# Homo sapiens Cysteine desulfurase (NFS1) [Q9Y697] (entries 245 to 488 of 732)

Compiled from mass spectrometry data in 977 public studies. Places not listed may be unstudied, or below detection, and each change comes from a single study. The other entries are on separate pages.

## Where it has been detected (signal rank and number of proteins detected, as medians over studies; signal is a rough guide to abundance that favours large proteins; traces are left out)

T47D cells: no. 1900 of 4300 (8 studies, middle half 1600 to 2200)
liver: no. 2000 of 4900 (14 studies, middle half 1900 to 3000)
Ishikawa cells: no. 2100 of 5400 (2 studies, 1900 to 2300)
intracellular in epithelial cells (Pseudomonas aeruginosa with Homo sapiens): no. 1900 of 4200 (1 study)
kidney tubular epithelial cells: no. 2700 of 9200 (1 study)
mobilized peripheral blood CD34+ cells: no. 2600 of 8300 (1 study)
renal proximal tubular epithelial cells (Homo sapiens with BK polyomavirus): no. 2500 of 7500 (1 study)
NB1 cells: no. 2600 of 8300 (2 studies, 2400 to 2800)
iPSC-derived cardiomyocytes: no. 2200 of 6000 (7 studies, 1700 to 3500)
MV4-11 cells: no. 2400 of 7000 (4 studies, 2200 to 3700)
SKOV3-IP1 cells: no. 2300 of 6300 (1 study)
SNU-C5 cells: no. 2600 of 8000 (1 study)
urothelial cells (Homo sapiens with BK polyomavirus): no. 2500 of 7500 (1 study)
cultured breast cell line: no. 2400 of 6900 (1 study)
iPSC-derived myoblasts: no. 2200 of 5700 (1 study)
U251 cells: no. 2100 of 5400 (3 studies, 2100 to 3000)
prostate tumor orthograft (Homo sapiens with Mus musculus): no. 1600 of 3000 (1 study)
occipital cortex: no. 1800 of 3800 (1 study)
iPSC-derived macrophages: no. 2500 of 7200 (2 studies, 2300 to 2600)
astrocytes (Homo sapiens with Human immunodeficiency virus 1 with Severe acute respiratory syndrome coronavirus 2): no. 2200 of 5600 (1 study)
subcutaneous adipose tissue: no. 2000 of 4800 (2 studies, 1300 to 2700)
bone marrow plasma cells: no. 2100 of 4900 (2 studies, 1600 to 2500)
JJN-3 cells: no. 2700 of 8400 (1 study)
breast tumor: no. 2000 of 4700 (4 studies, 1600 to 2400)
renal proximal tubular epithelial cells: no. 2500 of 7500 (1 study)
trophoblast stem cells: no. 2100 of 5200 (2 studies)
MUTZ-3 cells: no. 1900 of 4200 (1 study)
A431/CCKBR cells: no. 1800 of 3500 (1 study)
SK-MEL-2 cells: no. 2400 of 6600 (1 study)
Flp-In T-REx 293 cells: no. 2700 of 8300 (1 study)
pancreatic stroma: no. 1300 of 2000 (1 study)
NCI-H929 cells: no. 2700 of 8500 (1 study)
synovial membrane: no. 2500 of 7000 (1 study)
A549-hACE2 cells (Homo sapiens with Severe acute respiratory syndrome coronavirus 2): no. 2400 of 6700 (1 study)
colorectal tumor: no. 2300 of 6100 (3 studies, 1300 to 2400)
MKN45 cells: no. 1500 of 2400 (1 study)
enteroids: no. 2400 of 6300 (1 study)
U2OS cells: no. 2400 of 6500 (14 studies, middle half 2200 to 3200)
primary hepatocytes: no. 2200 of 5400 (2 studies, 2000 to 2400)
dermal microvascular endothelial cells: no. 2400 of 6700 (2 studies, 2400 to 2500)
HFFF-TERT fibroblasts: no. 2500 of 6900 (2 studies, 2000 to 2900)
giant cell tumor of bone cells: no. 2500 of 7000 (1 study)
Ramos cells: no. 2200 of 5500 (4 studies, 1900 to 2600)
HFFF-TERT fibroblasts (Homo sapiens with Vaccinia virus): no. 2500 of 6900 (2 studies, 2100 to 2900)
Calu-3 cells (Homo sapiens with Severe acute respiratory syndrome coronavirus 2): no. 2600 of 7400 (3 studies, 1500 to 2600)
alveolar type 2 epithelial cells: no. 1500 of 2600 (1 study)
synovial fibroblasts: no. 2300 of 6000 (1 study)
JHOC-5 cells: no. 2500 of 6900 (2 studies, 2100 to 2900)
A549-hACE2 cells: no. 2500 of 6700 (1 study)
anterior lens capsule: no. 2200 of 5500 (1 study)
TEX cells: no. 2500 of 6800 (1 study)
hepatic stellate cells: no. 2400 of 6400 (1 study)
HCT116 cells: no. 2300 of 5900 (26 studies, middle half 2000 to 2800)
MDA-MB-468 cells: no. 2300 of 5600 (5 studies, 2100 to 3800)
pancreatic cancer cells: no. 2400 of 6300 (3 studies, 1400 to 3500)
BeWo b30 cells: no. 1900 of 4000 (1 study)
paraganglioma: no. 1800 of 3500 (1 study)
RCC4 cells: no. 2400 of 6300 (1 study)
N/TERT keratinocytes: no. 2100 of 4700 (1 study)
LS174T cells: no. 2100 of 4700 (2 studies, 1900 to 2300)
HT-1080 cells: no. 2500 of 6600 (4 studies, 2000 to 3000)
thyroid: no. 1400 of 1900 (1 study)
osteoblasts: no. 2600 of 7100 (1 study)
iPSC-derived cardiac cells: no. 2500 of 6800 (1 study)
WM239A cells: no. 2600 of 7200 (1 study)
HPAC cells: no. 2400 of 6100 (1 study)
A549-ACE2 cells (Homo sapiens with Severe acute respiratory syndrome-related coronavirus): no. 2300 of 5700 (1 study)
T-REx-293 cells: no. 2600 of 7100 (2 studies, 2400 to 2800)
meibomian gland carcinoma cells: no. 1900 of 3800 (1 study)
hepatocyte spheroids: no. 1800 of 3200 (3 studies, 1300 to 1800)
astrocytes (Homo sapiens with Severe acute respiratory syndrome coronavirus 2): no. 2300 of 5600 (1 study)
peripheral blood leukemia cells: no. 2300 of 5600 (3 studies, 2100 to 2400)
Merkel cell carcinoma xenograft tumor (Homo sapiens with Mus musculus): no. 3200 of 11000 (1 study)
jejunal enteroids: no. 2600 of 6700 (1 study)
DLD-1 cells: no. 2600 of 6600 (5 studies, 2100 to 2900)
colon organoids: no. 2700 of 7500 (1 study)
RC-K8 cells: no. 2800 of 7800 (1 study)
HFFF-TERT fibroblasts (Homo sapiens with human cytomegalovirus): no. 2400 of 5800 (1 study)
MDA-MB-415 cells: no. 2000 of 4000 (1 study)
MCF-7 cells: no. 2500 of 6400 (19 studies, middle half 1800 to 3300)
DAOY cells: no. 2600 of 7000 (1 study)
SaOS-2 cells: no. 2300 of 5400 (2 studies, 2000 to 2600)
AC16 cells: no. 2500 of 6500 (2 studies, 2300 to 2800)
olfactory bulb: no. 1700 of 3000 (2 studies, 1700 to 1800)
SW480 and SW620 cells: no. 1900 of 3700 (1 study)
ERα-CALUX cells: no. 2200 of 4700 (1 study)
JSQ-3 cells: no. 1800 of 3300 (1 study)
iPSC-derived cardioids: no. 2200 of 4600 (1 study)
KG-1 cells: no. 2500 of 6000 (1 study)
SK-N-SH cells: no. 1800 of 3300 (1 study)
HEK293A cells: no. 2100 of 4400 (1 study)
Kasumi-1 cells: no. 2300 of 5000 (2 studies)
brown adipocytes: no. 1800 of 3100 (1 study)
RMG-1 cells: no. 1600 of 2500 (1 study)
GAMG cells: no. 2700 of 7000 (2 studies, 2100 to 3200)
skin mast cells: no. 1700 of 2900 (1 study)
induced neurons: no. 2800 of 7600 (3 studies, 2800 to 3500)
liver metastasis: no. 2700 of 7000 (1 study)
Mono-Mac-6 cells: no. 2500 of 6000 (1 study)
OCI-AML5 cells: no. 2500 of 5900 (1 study)
leukemic stem/progenitor cells: no. 2800 of 7800 (1 study)
chronic lymphocytic leukemia cells: no. 2000 of 3800 (3 studies, 1600 to 2500)
skeletal muscle fibers: no. 1500 of 2300 (2 studies, 1400 to 1700)
mesenchymal stem cells: no. 2600 of 6300 (3 studies, 1800 to 3600)
SW1710 cells: no. 1600 of 2500 (1 study)
SeAx cells: no. 1900 of 3500 (1 study)
NUGC-4 cells: no. 1600 of 2300 (1 study)
peripheral blood AML blasts: no. 2400 of 5500 (1 study)
A549 cells (Homo sapiens with Simian adenovirus Y25 with Severe acute respiratory syndrome coronavirus 2): no. 2600 of 6400 (1 study)
cytotrophoblast progenitor cells: no. 1800 of 2900 (1 study)
midbrain organoids: no. 2600 of 6300 (1 study)
LP-1 cells: no. 2900 of 8100 (1 study)
brainstem organoids: no. 1800 of 3000 (1 study)
medulla oblongata: no. 1800 of 2900 (1 study)
HEK293T cells: no. 2500 of 5700 (34 studies, middle half 2100 to 2900)
MRC-5 cells: no. 2500 of 5900 (1 study)
dermal fibroblasts: no. 2500 of 5800 (6 studies, 1700 to 4100)
pancreatic neuroendocrine neoplasm: no. 2800 of 7000 (1 study)
cortical organoids: no. 2300 of 4900 (3 studies, 2100 to 2600)
fibroblasts: no. 2800 of 7300 (3 studies, 2100 to 4100)
acute myeloid leukemia cells: no. 2200 of 4300 (1 study)
Panc 10.05 cells: no. 2400 of 5500 (1 study)
hTERT RPE-1 cells: no. 2800 of 7100 (3 studies, 2200 to 4900)
tumor pericytes: no. 2500 of 5600 (1 study)
CD4+ CAR-T cells: no. 2400 of 5100 (1 study)
THP-1 cells: no. 2600 of 6100 (10 studies, middle half 2200 to 3100)
dermal lymphatic endothelial cells: no. 2300 of 4600 (1 study)
MRC-5 cells (Homo sapiens with Simian adenovirus Y25 with Severe acute respiratory syndrome coronavirus 2): no. 2600 of 5900 (1 study)
HUVEC-CS cells: no. 2600 of 5900 (1 study)
HFF-1 cells (Homo sapiens with Human betaherpesvirus 5): no. 2400 of 5100 (1 study)
bone marrow mesenchymal stromal cells: no. 2300 of 4800 (2 studies, 2100 to 2600)
bone marrow mesenchymal stem cells: no. 2500 of 5500 (2 studies, 2400 to 2600)
Ewing sarcoma cells: no. 2900 of 7300 (1 study)
glioblastoma tumor: no. 1900 of 3100 (1 study)
DU145 cells: no. 2600 of 6200 (2 studies, 1900 to 3400)
HBEC3-KT cells: no. 2300 of 4600 (1 study)
Huh-7 Lunet cells: no. 1700 of 2700 (1 study)
SCC13 cells: no. 2200 of 4400 (1 study)
induced pluripotent stem cells: no. 3000 of 7700 (15 studies, middle half 2000 to 3600)
THP-1 macrophages (Homo sapiens with Vaccinia virus): no. 2900 of 7200 (1 study)
A549 cells (Homo sapiens with Severe acute respiratory syndrome coronavirus 2): no. 2200 of 4100 (4 studies, 1700 to 2900)
UM-UC-3 cells: no. 2400 of 5200 (1 study)
MDA-MB-231 cells: no. 2600 of 5700 (23 studies, middle half 2200 to 2800)
blood neutrophils: no. 2000 of 3500 (2 studies, 1300 to 2700)
A2780 cells: no. 2700 of 6100 (4 studies, 1400 to 3000)
CD34+ hematopoietic stem/progenitor cells: no. 2900 of 7000 (1 study)
AML blasts: no. 2600 of 5800 (2 studies, 2500 to 2700)
umbilical vein endothelial cells: no. 2500 of 5500 (4 studies, 1700 to 3500)
HD-MB03 cells: no. 2300 of 4300 (2 studies, 2000 to 2500)
NCH82 cells: no. 1700 of 2600 (1 study)
patient-derived glioblastoma cells: no. 2200 of 4100 (1 study)
SK-N-BE(2) cells: no. 2800 of 6600 (2 studies, 2500 to 3100)
monocyte-derived macrophages: no. 2600 of 5800 (5 studies, 1600 to 3300)
SQ20B cells: no. 2000 of 3200 (1 study)
ovarian tumor: no. 2900 of 7300 (3 studies, 2100 to 3800)
BT40 cells: no. 2300 of 4600 (1 study)
Capan-2 cells: no. 2400 of 4900 (1 study)
astrocytes: no. 2400 of 4800 (2 studies, 2300 to 2500)
A673 cells: no. 2800 of 6300 (1 study)
MIA PaCa-2 cells: no. 2700 of 6100 (8 studies, middle half 2200 to 3000)
MEL202 R625G-DEG cells: no. 3100 of 7900 (1 study)
HPAF-II cells: no. 2400 of 4900 (1 study)
A549-ACE2 cells: no. 2600 of 5700 (3 studies, 1900 to 2700)
AMO-1 cells: no. 2500 of 5300 (1 study)
HUVEC: no. 2800 of 6500 (5 studies, 1700 to 3100)
A375R cells: no. 2600 of 5600 (1 study)
cancer-associated fibroblasts: no. 2900 of 6700 (2 studies, 2700 to 3100)
microglia: no. 3000 of 7200 (1 study)
OE19 cells: no. 2000 of 3200 (1 study)
colon cancer cells: no. 2700 of 6100 (1 study)
SK-N-SH cells (Homo sapiens with West Nile virus): no. 2000 of 3200 (1 study)
lung: no. 3000 of 7300 (4 studies, 2300 to 4100)
GP2d cells: no. 2800 of 6200 (1 study)
transplanted colon organoids: no. 2400 of 4700 (1 study)
keratinocytes: no. 2300 of 4200 (5 studies, 1700 to 2700)
143B cells: no. 2400 of 4500 (1 study)
HL-60 cells: no. 2600 of 5500 (4 studies, 1000 to 3600)
BT-474 cells: no. 2700 of 5800 (4 studies, 1800 to 3300)
pancreatic islets: no. 2700 of 5800 (2 studies, 2200 to 3200)
LM3 cells: no. 2600 of 5300 (1 study)
pancreatic tumor: no. 3200 of 8200 (2 studies, 2900 to 3600)
BT-20 cells: no. 2800 of 6000 (2 studies, 2100 to 3500)
A549-ACE2 cells (Homo sapiens with Severe acute respiratory syndrome coronavirus 2): no. 2700 of 5700 (3 studies, 1900 to 2900)
glioblastoma cells: no. 3000 of 7200 (3 studies, 2400 to 4600)
thyroid gland: no. 2300 of 4100 (2 studies, 2200 to 2400)
imBMEP-A cells: no. 2100 of 3500 (1 study)
medulloblastoma tumor: no. 3200 of 8300 (1 study)
OVCAR-8 cells: no. 2800 of 6300 (2 studies, 2700 to 3000)
LGG275 astrocytoma cells: no. 2600 of 5300 (1 study)
iris: no. 1900 of 2800 (1 study)
adipose tissue mast cells: no. 2000 of 3000 (1 study)
skin fibroblasts: no. 2300 of 3900 (6 studies, 1800 to 4600)
monocyte-derived mature dendritic cells (Homo sapiens with Human alphaherpesvirus 1): no. 2200 of 3900 (1 study)
skeletal muscle: no. 2500 of 4700 (3 studies, 2000 to 3300)
SK-N-SH cells (Homo sapiens with Japanese encephalitis virus): no. 2000 of 3200 (1 study)
AGS cells: no. 2600 of 5300 (3 studies, 2600 to 2900)
OPM-2 cells: no. 3300 of 8100 (1 study)
QBI-293 cells: no. 3000 of 7000 (1 study)
MM6 cells: no. 2800 of 5900 (1 study)
NCI-H292 cells: no. 2800 of 6000 (1 study)
C-28/I2 cells: no. 2300 of 3800 (1 study)
Expi293F cells: no. 2100 of 3400 (1 study)
pluripotent stem cells: no. 2800 of 5600 (1 study)
muscle-tendon tissue: no. 2000 of 3000 (1 study)
differentiated neural progenitor cells: no. 2800 of 5900 (1 study)
jejunal mucosa: no. 3000 of 6400 (1 study)
exocrine pancreas parenchyma: no. 2800 of 5900 (1 study)
OV81.2 cells: no. 3100 of 7200 (1 study)
ARPE-19 cells: no. 3000 of 6600 (2 studies, 2500 to 3500)
tumor: no. 2900 of 6200 (1 study)
SK-N-BE(2)-C cells: no. 2600 of 4700 (1 study)
CD4+ T cells: no. 3300 of 7700 (2 studies, 2100 to 4500)
placenta barrier model: no. 3100 of 7000 (1 study)
brain microvascular endothelial cells: no. 3000 of 6500 (2 studies, 2700 to 3300)
embryonic stem cells: no. 3100 of 7100 (6 studies, 1600 to 4300)
A375 cells: no. 2900 of 6100 (11 studies, middle half 2600 to 3200)
bronchial epithelial cells: no. 2800 of 5500 (1 study)
SNU-387 cells: no. 3000 of 6300 (2 studies, 2400 to 3500)
jejunal enterocytes: no. 2900 of 6200 (1 study)
trophectoderm stem cells: no. 2100 of 3000 (1 study)
prostate cancer organoids: no. 3200 of 7100 (1 study)
SUM159PT cells: no. 2800 of 5600 (3 studies, 2300 to 3700)
coronary artery endothelial cells: no. 2600 of 4700 (3 studies, 1700 to 3300)
hematopoietic stem cells: no. 2200 of 3500 (1 study)
colon: no. 2500 of 4400 (3 studies, 2000 to 3200)
OCI-AML2 cells: no. 2700 of 5200 (2 studies, 2400 to 3000)
A549 cells (Homo sapiens with Influenza B virus): no. 2800 of 5300 (1 study)
H9 embryonic stem cells: no. 2600 of 4600 (1 study)
HFFF-TERT fibroblasts (Homo sapiens with Human betaherpesvirus 5): no. 3200 of 7000 (2 studies, 2200 to 4100)
glioma stem cells: no. 3500 of 8500 (2 studies, 2800 to 4200)
cerebral organoids: no. 3100 of 6800 (5 studies, 1700 to 3600)
rectal cancer: no. 2400 of 4000 (1 study)
THP-1 macrophages: no. 2800 of 5600 (4 studies, 2500 to 3500)
KURAMOCHI cells: no. 2700 of 5100 (1 study)
lung microvascular endothelial cells: no. 2600 of 4600 (1 study)
lung tumor: no. 3100 of 6600 (3 studies, 2700 to 3500)
mesangial cells: no. 3200 of 6800 (1 study)
melanoma: no. 3300 of 7300 (3 studies, 840 to 3800)
colon mucosa: no. 2600 of 4600 (2 studies, 2400 to 2800)
H4 cells: no. 2800 of 5100 (1 study)
stem cell-derived islets: no. 2600 of 4700 (1 study)
KM12L4a cells: no. 2900 of 5600 (1 study)
pancreatic stellate cells: no. 2500 of 4200 (1 study)
Flp-In 293 cells: no. 3400 of 7700 (1 study)